Pseudomonas putida parE (DNA topoisomerase 4 subunit B)

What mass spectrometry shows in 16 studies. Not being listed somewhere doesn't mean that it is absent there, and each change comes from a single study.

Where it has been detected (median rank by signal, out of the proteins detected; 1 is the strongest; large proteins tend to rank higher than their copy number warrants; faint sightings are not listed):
cultured cells [rank 740 of 2000 (15 studies, middle half 640 to 840)]

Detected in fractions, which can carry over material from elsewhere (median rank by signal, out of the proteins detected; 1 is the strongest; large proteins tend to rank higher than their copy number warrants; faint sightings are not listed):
cultured cells, membranes [rank 680 of 2400 (1 study)]

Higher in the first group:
1 g/L isoprenol vs no isoprenol, in Pseudomonas putida KT2440 carrying an empty vector: 1.8× (n=4)

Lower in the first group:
CRISPRi of PP_0226, PP_2339, PP_3365 vs control strain, in Pseudomonas putida KT2440 cultures: 1.9× (n=3)